# Mus musculus Fam32a (Protein FAM32A)

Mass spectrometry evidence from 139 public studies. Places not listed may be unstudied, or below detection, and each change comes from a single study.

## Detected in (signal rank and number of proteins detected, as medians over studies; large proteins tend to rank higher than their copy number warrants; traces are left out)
• lung adenocarcinoma cells — no. 1000 of 5500 (1 study)
• pancreatic cancer organoids — no. 1200 of 5100 (1 study)
• pancreatic cancer cells — no. 1500 of 7100 (1 study)
• CD4+ T cells — no. 2000 of 7100 (6 studies, 1200 to 3400)
• small cell lung cancer cells — no. 2000 of 5700 (1 study)
• B cells — no. 1900 of 4700 (2 studies, 1800 to 1900)
• marginal zone B cells — no. 1900 of 4900 (1 study)
• splenic marginal zone B cells — no. 1900 of 4900 (1 study)
• blood myeloid cells — no. 2100 of 6000 (1 study)
• MEF cells — no. 2100 of 5100 (1 study)
• late 2-cell embryo — no. 2200 of 5200 (2 studies, 2100 to 2200)
• BMA3.1A7 cells — no. 2300 of 5500 (1 study)
• hematopoietic progenitor cells — no. 2600 of 6600 (1 study)
• femur — no. 2500 of 6200 (1 study)
• liver sinusoidal endothelial cells — no. 2600 of 6500 (1 study)
• E0771 cells — no. 2500 of 6000 (1 study)
• spleen B cells — no. 2500 of 5900 (2 studies, 2400 to 2600)
• immortalized bone marrow-derived macrophages — no. 2300 of 5100 (3 studies, 2200 to 4100)
• thymus — no. 2600 of 5800 (2 studies, 2000 to 3200)
• hepatoma cells — no. 3200 of 8600 (1 study)
• embryonic stem cells — no. 2800 of 6100 (11 studies, middle half 2200 to 3900)
• kidney medullary cells — no. 2300 of 4200 (1 study)
• pelvis — no. 2800 of 6100 (1 study)
• bone marrow inflammatory monocytes — no. 2900 of 6700 (1 study)
• natural killer cells — no. 2500 of 4600 (1 study)
• forearm bone — no. 2900 of 6400 (1 study)
• leukemia stem cells — no. 2900 of 6100 (2 studies, 2100 to 3700)
• kidney glomerulus — no. 3500 of 8800 (1 study)
• pancreatic epithelial cells — no. 2700 of 5400 (1 study)
• naive CD8+ T cells — no. 2700 of 4700 (2 studies, 2500 to 2800)
• spleen — no. 3500 of 7900 (6 studies, 1800 to 3700)
• retina — no. 2600 of 4500 (5 studies, 2300 to 2800)
• splenic red pulp macrophages — no. 3200 of 6400 (1 study)
• mIMCD3 cells — no. 2900 of 5400 (1 study)
• bone marrow neutrophils — no. 2600 of 4100 (2 studies, 2500 to 2700)
• T cells — no. 3300 of 6800 (2 studies, 2300 to 4300)
• J774A.1 cells — no. 3200 of 5900 (1 study)
• peritoneal macrophages — no. 3500 of 6800 (1 study)
• colon epithelium (Mus musculus with Citrobacter rodentium) — no. 3400 of 6300 (1 study)
• glomerular endothelial cells — no. 2700 of 4000 (1 study)
• Neuro-2a cells — no. 3700 of 7200 (2 studies, 3200 to 4200)
• blood progenitor cells — no. 4000 of 8300 (1 study)
• activated B cells — no. 3900 of 7800 (2 studies, 3100 to 4600)
• Th2 cells — no. 3700 of 7100 (1 study)
• lymph node T cells — no. 3700 of 7000 (1 study)
• neural retina — no. 3500 of 6200 (2 studies, 3100 to 4000)
• NIH-3T3 cells — no. 3700 of 6800 (1 study)
• liver — no. 3600 of 6100 (6 studies, 2000 to 5600)
• lung — no. 3900 of 7500 (4 studies, 2100 to 5000)
• mast cells — no. 3700 of 6600 (1 study)
• glomeruli — no. 4500 of 9700 (1 study)
• BV-2 cells — no. 3600 of 6200 (3 studies, 2800 to 4100)
• microglia — no. 3800 of 6500 (4 studies, 980 to 4900)
• tenocytes — no. 3700 of 6200 (1 study)
• neural stem cells — no. 3700 of 6000 (2 studies, 2100 to 5200)
• CD8+ T cells — no. 3900 of 6800 (9 studies, middle half 3500 to 4200)
• Ba/F3 cells — no. 3600 of 5700 (1 study)
• peritoneal exudate cells — no. 3300 of 4700 (1 study)
• RAW264.7 cells — no. 3800 of 6200 (1 study)
• spinal cord stem cell cultures — no. 4300 of 7700 (1 study)
• cultured microglia — no. 4100 of 7000 (1 study)
• muscle stem cells — no. 3800 of 5900 (2 studies, 3100 to 4500)
• LM3 cells — no. 3800 of 5800 (1 study)
• embryo — no. 3800 of 5700 (1 study)
• colon — no. 4900 of 9400 (2 studies, 4600 to 5200)
• bone marrow-derived macrophages — no. 4100 of 6600 (2 studies, 2800 to 5400)
• embryonic fibroblasts — no. 4300 of 6900 (6 studies, 2400 to 6000)
• ML-1 cells — no. 4300 of 7000 (1 study)
• head — no. 4000 of 5800 (1 study)
• IMG microglial cells — no. 4800 of 7700 (2 studies, 4700 to 5000)
• round spermatids — no. 4700 of 7000 (1 study)
• kidney — no. 5500 of 9400 (2 studies, 5400 to 5500)
• Hepa 1-6 cells — no. 5000 of 7800 (1 study)
• ovary — no. 4700 of 6900 (2 studies, 4100 to 5400)
• spermatogonia — no. 4900 of 7300 (1 study)
• fibroblasts — no. 5100 of 7900 (1 study)
• pancreatic islets — no. 5300 of 8500 (2 studies, 4700 to 5900)
• anterior presomitic mesoderm — no. 5000 of 7500 (1 study)
• pancreas — no. 5200 of 7900 (1 study)
• somites — no. 5200 of 7800 (1 study)
• colon epithelial cells — no. 5300 of 7700 (1 study)
• testis — no. 5600 of 8600 (1 study)
• brain — no. 6100 of 9900 (1 study)

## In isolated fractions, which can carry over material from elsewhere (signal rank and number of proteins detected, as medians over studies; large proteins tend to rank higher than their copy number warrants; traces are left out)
• embryonic stem cells, chromatin — no. 1200 of 7900 (1 study)
• stem cells, chromatin — no. 970 of 4300 (1 study)
• embryonic stem cells, nucleus — no. 1300 of 6700 (1 study)

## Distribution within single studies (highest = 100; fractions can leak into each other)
• 4-cell embryo 100, 8-cell embryo 95, morula 91, blastocyst 80, down to MII oocytes 16
• microglia 100, BV-2 cells 9, cultured microglia 8
• fractions of neural stem cells: nucleus 100, cytosol 65, whole 44

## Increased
• 48 h of epiblast-like cell induction vs untreated [mouse embryonic stem cells (E14TG2a) differentiated towards epiblast-like cells]: 2.2-fold (n=4)
• epiblast-like stem cells (72 h) vs 2iL ground state [mouse E14Tg2a embryonic stem cells]: quantified only in EpiLSC (n=3)
• 72 h vs 0 h [mouse embryonic stem cell-derived gastruloids]: 1.6-fold (n=3)
• late 2-cell embryo vs late 1-cell embryo [mouse oocytes and preimplantation embryos]: quantified only in late 2-cell (n=3)
• RANKL vs no RANKL, both with M-CSF and arginine [preosteoclasts derived from mouse bone marrow cells cultured with M-CSF]: 3.1-fold (n=4)
• Psmb7 knockout vs ROSA control knockout, both stimulated with LPS [RAW264.7-Dox-Cas9 mouse macrophage cells with Cas9 induced by doxycycline]: 1.5-fold (n=3)
• Pkp2 conditional knockout vs control [right ventricle of mice]: 2.2-fold (n=5)

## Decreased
• LPS + IL-4 stimulation vs naive [primary B cells from mouse lymph nodes, activated in culture]: 2.2-fold (n=3)
• activated vs naive [primary B cells from mouse lymph nodes]: 1.7-fold (n=3)
• LPS and IL-4 (24 h) vs naive [CD19+ B cells sorted from lymph nodes of adult C57BL/6 mice]: 2.2-fold (n=3)
• anti-CD40 (40 h) vs naive [B cells purified from lymph nodes of adult C57BL/6 mice]: 1.8-fold (n=3)
• anti-CD40 + IL-4 (40 h) vs naive [B cells purified from lymph nodes of adult C57BL/6 mice]: 3.6-fold (n=3)
• anti-IgM (40 h) vs naive [B cells purified from lymph nodes of adult C57BL/6 mice]: 3.6-fold (n=3)
• anti-IgM + anti-CD40 (40 h) vs naive [B cells purified from lymph nodes of adult C57BL/6 mice]: 3.9-fold (n=3); this study has 2 more such comparisons
• leukemia with heterozygous mutant IL7R vs control pro/pre-B cells [sorted CD45-intermediate B220-intermediate IgM-negative pro- and pre-B cell precursors from bone marrow of mice]: 1.5-fold (n=3)
• CD3/CD28 activation for 48 h vs non-stimulated, empty vector [primary CD4+ T cells from mice transduced with an empty vector]: 1.8-fold (n=4)
• CD3/CD28 stimulation for 48 h vs not stimulated, Foxk1 knockout [CD8+ T cells from wild-type mice]: 1.6-fold (n=4)
• Ctu1 knockout vs control, both with 50 nM rapamycin [mouse EPP2 pancreatic cancer cells with doxycycline-induced Cas9]: 1.6-fold (n=5)
• transfected Kdo2-lipid A (1 ng/mL, 24 h) vs untreated [immortalized bone-marrow-derived macrophages from mice]: 2.3-fold (n=3)
• Pam3CSK4 priming then transfected Kdo2-lipid A vs untreated [immortalized bone-marrow-derived macrophages from mice]: 2.1-fold (n=3)
• Pam3CSK4 priming then transfected lipid IVa vs untreated [immortalized bone-marrow-derived macrophages from mice]: 2.2-fold (n=3)
• late 1-cell embryo vs MII oocyte [mouse oocytes and preimplantation embryos]: quantified only in MII oocyte (n=3)
• Slc6a6 (TauT) knockout vs wild type [Lin-negative leukemia stem cells sorted from spleens of leukemic mice]: 1.5-fold (n=5)
• IgE, IL-4 and IL-33 vs untreated [cultured primary mouse mast cells]: 1.8-fold (n=4)
• 24 h 2D culture of primary hepatocytes vs whole liver [primary hepatocytes isolated from liver of adult male C57BL/6NTac mice and 2D-cultured vs liver of adult male C57BL/6NTac mice]: quantified only in Liver (n=8)
• IFN-γ activation vs resting [phagosomes isolated from RAW264.7 mouse macrophages]: 2.8-fold (n=3)

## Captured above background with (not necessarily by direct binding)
• flow-sorted mitotic chromosomes vs mitotic lysate pellet [mitotic lysate pellet of metaphase-arrested mouse E14Tg2a embryonic stem cells]: 4.1-fold (n=3)
• double-stranded ISD vs single-stranded ISD DNA [nucleic acid affinity pull-downs from lysates of mouse RAW 264.7 macrophages]: quantified only in dsISD DNA (n=4)

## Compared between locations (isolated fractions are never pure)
• kidney vs brain [Mus musculus]: 1.4-fold higher (n=2)
• liver vs brain [Mus musculus]: 1.4-fold higher (n=2)
• nucleus vs whole cell input [mouse neural stem cells]: 2.3-fold higher (n=4)
• thymus vs spleen [Mus musculus]: quantified only in thymus (n=3)